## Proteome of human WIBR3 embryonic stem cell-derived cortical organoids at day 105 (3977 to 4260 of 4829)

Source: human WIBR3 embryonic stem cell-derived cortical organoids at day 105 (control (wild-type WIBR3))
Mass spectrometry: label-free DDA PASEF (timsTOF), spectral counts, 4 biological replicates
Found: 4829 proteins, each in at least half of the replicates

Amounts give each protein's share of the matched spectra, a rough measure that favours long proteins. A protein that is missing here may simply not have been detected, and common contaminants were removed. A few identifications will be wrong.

3977. ACAD11  39 ppm
3978. TRAPPC11  39 ppm
3979. FAS  39 ppm, found in 3 of 4
3980. STOM  39 ppm
3981. NAA40  39 ppm
3982. SLC32A1  39 ppm, found in 3 of 4
3983. FBXL18  39 ppm
3984. GMPR  39 ppm, found in 3 of 4
3985. VGF  39 ppm, found in 3 of 4
3986. NFKB1  39 ppm
3987. RPS6KA1  39 ppm, found in 3 of 4
3988. ME3  39 ppm
3989. AS3MT  39 ppm, found in 3 of 4
3990. RPL37A  39 ppm
3991. NDUFAF7  39 ppm, found in 3 of 4
3992. ADAM17  39 ppm, found in 3 of 4
3993. RHOB  39 ppm
3994. ANO10  39 ppm
3995. PSAP  39 ppm
3996. MBOAT2  39 ppm
3997. GSPT2  39 ppm
3998. SLC27A3  39 ppm
3999. RABEP2  39 ppm
4000. SOX2  39 ppm
4001. RABGGTB  39 ppm
4002. PPIE  39 ppm
4003. NMD3  39 ppm
4004. NRBP2  39 ppm
4005. TRIP4  39 ppm, found in 3 of 4
4006. DCK  39 ppm, found in 3 of 4
4007. XRCC4  39 ppm, found in 3 of 4
4008. THSD7A  39 ppm, found in 3 of 4
4009. KIF13A  39 ppm
4010. SCAMP5  39 ppm
4011. CACNB3  39 ppm
4012. IGSF21  39 ppm
4013. RFC3  39 ppm
4014. VEZT  39 ppm
4015. UBE2G2  39 ppm
4016. IWS1  39 ppm
4017. ZC3H7B  39 ppm
4018. TGOLN2  39 ppm, found in 3 of 4
4019. CCDC90B  39 ppm, found in 3 of 4
4020. TDP2  39 ppm
4021. ARRB2  39 ppm
4022. MEPCE  39 ppm
4023. ISCA1  39 ppm
4024. SFXN4  39 ppm, found in 3 of 4
4025. MRTFB  39 ppm
4026. PI4KA  39 ppm
4027. INTS3  39 ppm
4028. DDX50  39 ppm
4029. COL12A1  39 ppm
4030. SELENOT  39 ppm
4031. GPR89A  39 ppm
4032. ISCU  39 ppm
4033. GRK2  39 ppm
4034. QRSL1  39 ppm, found in 3 of 4
4035. PWP1  39 ppm
4036. TRO  39 ppm
4037. TCEAL2  39 ppm
4038. KYAT1  39 ppm
4039. NR3C1  39 ppm
4040. CTIF  39 ppm
4041. RABAC1  39 ppm
4042. H1-1  39 ppm
4043. RWDD1  39 ppm
4044. TMEM165  39 ppm
4045. ZNF618  39 ppm, found in 3 of 4
4046. APBA1  39 ppm, found in 3 of 4
4047. PWP2  38 ppm, found in 3 of 4
4048. CHD7  38 ppm, found in 3 of 4
4049. PITPNC1  38 ppm, found in 3 of 4
4050. RIOX1  38 ppm, found in 3 of 4
4051. UTP14A  38 ppm, found in 3 of 4
4052. MORF4L2  38 ppm, found in 3 of 4
4053. DHCR24  38 ppm, found in 3 of 4
4054. CDH4  38 ppm, found in 3 of 4
4055. CCDC8  38 ppm, found in 3 of 4
4056. SMG9  38 ppm, found in 3 of 4
4057. BIRC2  38 ppm, found in 3 of 4
4058. FBXO22  38 ppm, found in 3 of 4
4059. NTRK2  38 ppm, found in 3 of 4
4060. HLA-DRA  38 ppm, found in 3 of 4
4061. UBE3C  38 ppm, found in 3 of 4
4062. ARAF  38 ppm, found in 3 of 4
4063. MAPK8  38 ppm, found in 3 of 4
4064. RSPRY1  38 ppm, found in 3 of 4
4065. ARMC6  38 ppm, found in 3 of 4
4066. LRCH3  38 ppm, found in 3 of 4
4067. CSNK1G1  38 ppm, found in 3 of 4
4068. SEC14L2  38 ppm, found in 3 of 4
4069. RETSAT  38 ppm, found in 3 of 4
4070. EHD4  38 ppm, found in 3 of 4
4071. CST3  37 ppm
4072. TSPAN6  37 ppm
4073. POLR2I  37 ppm
4074. DCC  37 ppm
4075. METAP1  37 ppm
4076. PLIN2  37 ppm
4077. NR2C2  37 ppm
4078. CCNK  37 ppm
4079. SLC17A6  37 ppm
4080. RPS29  37 ppm
4081. SYVN1  37 ppm
4082. TMEM222  37 ppm
4083. MINPP1  37 ppm
4084. MT-ND4  37 ppm
4085. RAP1GAP  37 ppm
4086. WARS2  37 ppm
4087. UBE2V1  37 ppm
4088. EIF1  37 ppm
4089. SUGCT  37 ppm, found in 3 of 4
4090. HSPG2  37 ppm
4091. SLC8A1  37 ppm
4092. FAM120C  37 ppm
4093. GCC2  37 ppm, found in 3 of 4
4094. ARID4B  37 ppm
4095. UBE2J1  37 ppm
4096. PIK3CA  37 ppm
4097. CLEC16A  37 ppm
4098. IFT27  37 ppm
4099. TRIR  37 ppm
4100. GPX8  37 ppm
4101. PALS1  37 ppm
4102. VPS26C  37 ppm
4103. DPCD  37 ppm
4104. ASL  37 ppm, found in 3 of 4
4105. MRPL43  37 ppm
4106. DUS2  37 ppm
4107. SHMT1  37 ppm
4108. ARHGAP26  37 ppm
4109. MRPL38  37 ppm
4110. MICU2  37 ppm
4111. LYPLA1  37 ppm
4112. GPR50  37 ppm
4113. PIKFYVE  37 ppm
4114. ZNF787  37 ppm
4115. LAMTOR4  37 ppm
4116. HOMER1  37 ppm
4117. ISY1  37 ppm
4118. FAM98A  37 ppm
4119. TMEM109  37 ppm
4120. SLC35B2  37 ppm
4121. OSTF1  37 ppm
4122. FOXK2  37 ppm
4123. PPIP5K2  37 ppm
4124. ZNF24  37 ppm
4125. FLAD1  37 ppm
4126. SHFL  37 ppm
4127. NUBPL  37 ppm
4128. MRPS24  37 ppm
4129. WAPL  37 ppm
4130. ELAC2  37 ppm
4131. TPD52L1  37 ppm
4132. NARS2  37 ppm
4133. GLT8D1  37 ppm
4134. FADS2  37 ppm
4135. CREBBP  37 ppm, found in 3 of 4
4136. MCMBP  37 ppm
4137. POM121C  37 ppm
4138. SMC5  37 ppm, found in 3 of 4
4139. PLXNC1  37 ppm
4140. KIF4A  37 ppm, found in 3 of 4
4141. WDR33  37 ppm
4142. GLRX5  37 ppm
4143. UHRF1  37 ppm, found in 3 of 4
4144. EHMT2  37 ppm, found in 3 of 4
4145. EPHA7  37 ppm
4146. AEBP1  37 ppm, found in 3 of 4
4147. PRODH  37 ppm
4148. TCF12  37 ppm, found in 3 of 4
4149. ATRN  37 ppm, found in 3 of 4
4150. SERPINB1  37 ppm
4151. MFSD10  37 ppm
4152. POLR2H  37 ppm
4153. PRPF39  37 ppm
4154. POU2F1  37 ppm
4155. ATP11C  37 ppm
4156. SAT2  37 ppm
4157. SLC4A1AP  37 ppm
4158. STAG1  37 ppm
4159. BET1  37 ppm
4160. TRMT11  37 ppm
4161. PCYOX1L  37 ppm
4162. GUCY1B1  37 ppm
4163. MRPL58  37 ppm
4164. ARMCX3  37 ppm
4165. TRMT1L  37 ppm
4166. MB21D2  37 ppm
4167. NCAPD2  37 ppm
4168. RIF1  37 ppm, found in 3 of 4
4169. CDYL  37 ppm, found in 3 of 4
4170. FOXRED1  37 ppm, found in 3 of 4
4171. ELP6  37 ppm, found in 3 of 4
4172. PRPF38B  37 ppm, found in 3 of 4
4173. THBS1  36 ppm, found in 2 of 4
4174. GATAD2A  36 ppm, found in 2 of 4
4175. ZNF462  26 ppm, found in 2 of 4
4176. THTPA  26 ppm, found in 2 of 4
4177. RABGAP1L  26 ppm, found in 2 of 4
4178. TMEM132A  26 ppm, found in 2 of 4
4179. RNASEH2B  26 ppm, found in 2 of 4
4180. FAM136A  26 ppm
4181. CHML  26 ppm, found in 3 of 4
4182. TNFAIP8  26 ppm
4183. S100A4  26 ppm, found in 3 of 4
4184. EFCAB7  26 ppm, found in 3 of 4
4185. FDX2  26 ppm, found in 3 of 4
4186. DGAT1  26 ppm
4187. RFX4  26 ppm, found in 3 of 4
4188. TRIM27  26 ppm, found in 3 of 4
4189. SEPHS2  26 ppm
4190. RGMA  26 ppm, found in 3 of 4
4191. TRUB1  26 ppm
4192. FBLL1  26 ppm
4193. SMARCD2  26 ppm, found in 3 of 4
4194. DOCK3  26 ppm, found in 3 of 4
4195. ZNF384  26 ppm
4196. DKK3  26 ppm, found in 3 of 4
4197. GDF10  26 ppm, found in 3 of 4
4198. DMAP1  26 ppm
4199. GNPAT  26 ppm
4200. GOLGA4  26 ppm, found in 3 of 4
4201. SERPINA3  26 ppm, found in 3 of 4
4202. TMEM38A  26 ppm
4203. MED20  26 ppm
4204. MED16  26 ppm
4205. SEC24D  26 ppm
4206. TIMM9  26 ppm
4207. USP4  26 ppm, found in 3 of 4
4208. IDUA  26 ppm, found in 3 of 4
4209. TMEM160  26 ppm, found in 3 of 4
4210. ACSL6  26 ppm
4211. CHM  26 ppm
4212. COL1A2  26 ppm, found in 3 of 4
4213. ITGA2  26 ppm, found in 3 of 4
4214. MTA3  26 ppm
4215. FBXO7  26 ppm
4216. RNF114  26 ppm, found in 3 of 4
4217. ASPSCR1  26 ppm
4218. REEP1  26 ppm, found in 3 of 4
4219. PGGT1B  26 ppm, found in 3 of 4
4220. TIMM17B  26 ppm
4221. POMK  26 ppm
4222. NBN  26 ppm, found in 3 of 4
4223. GOLPH3L  26 ppm, found in 3 of 4
4224. TGFB2  26 ppm, found in 3 of 4
4225. CUEDC2  26 ppm
4226. VMP1  26 ppm
4227. DPAGT1  26 ppm
4228. CFI  26 ppm
4229. SNAP23  26 ppm
4230. ADCYAP1R1  26 ppm
4231. PGGHG  26 ppm, found in 3 of 4
4232. VPS9D1  26 ppm
4233. CSTF2T  26 ppm
4234. RNASEL  26 ppm
4235. PLEKHA7  26 ppm
4236. RASA3  26 ppm
4237. GPRC5B  26 ppm
4238. TMEM87A  26 ppm
4239. CDC37L1  26 ppm, found in 3 of 4
4240. ZNF598  26 ppm
4241. N4BP2  26 ppm
4242. DPP9  26 ppm
4243. SS18L1  26 ppm
4244. MINK1  26 ppm
4245. NRXN3  26 ppm
4246. DCUN1D1  26 ppm
4247. PAWR  26 ppm
4248. PLXDC1  26 ppm
4249. GPAT4  26 ppm
4250. ISOC2  26 ppm
4251. PDLIM2  26 ppm
4252. GPKOW  26 ppm
4253. SPRYD7  26 ppm
4254. ABCB8  26 ppm, found in 3 of 4
4255. POLR2G  26 ppm
4256. CNOT2  26 ppm
4257. ATG101  26 ppm
4258. FMC1  26 ppm
4259. DOCK4  26 ppm
4260. NECTIN2  26 ppm